# Isopentadecanoic acid

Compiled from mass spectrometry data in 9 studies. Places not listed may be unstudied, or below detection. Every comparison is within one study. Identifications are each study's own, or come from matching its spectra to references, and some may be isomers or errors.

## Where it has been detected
- cultured cells (Acinetobacter johnsonii) | 1 study
- cultured cells (Acinetobacter radioresistens) | 1 study
- blood serum (Bos indicus) | 1 study
- blood plasma (Bos taurus) | 1 study
- uterine fluid (Bos taurus) | 1 study
- feces (Felis catus) | 1 study
- breast milk (Homo sapiens) | 1 study
- feces (Homo sapiens) | 1 study
- cecal contents (Mus musculus with Bacteroides thetaiotaomicron with Clostridium sporogenes with Escherichia coli) | 1 study
- cecal contents (Mus musculus with Bacteroides thetaiotaomicron with Clostridium sporogenes with Escherichia coli with Clostridioides difficile) | 1 study
- feces (microbial community with Canis lupus familiaris) | 1 study

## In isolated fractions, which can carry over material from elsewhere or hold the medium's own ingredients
- cultured cells, culture medium (Acinetobacter johnsonii) | 1 study
- cultured cells, culture medium (Acinetobacter radioresistens) | 1 study

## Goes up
- uterine fluid of Holstein dairy cows | cows with metritis vs matched cows without metritis, on the day of metritis diagnosis | 2x (n=52)

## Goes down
- cecal contents of gnotobiotic Swiss Webster mice colonized with B. thetaiotaomicron, C. sporogenes and E. coli | wild-type vs toxin-deficient C. difficile R20291 infection | 2.2x (n=5)
- feces of healthy adult domestic shorthair cats | clindamycin with synbiotic (days 26-28) vs baseline | 3.2x (n=8)
- feces of healthy adult domestic shorthair research cats | clindamycin with synbiotic (end of 21-day treatment) vs baseline | 4.2x (n=7)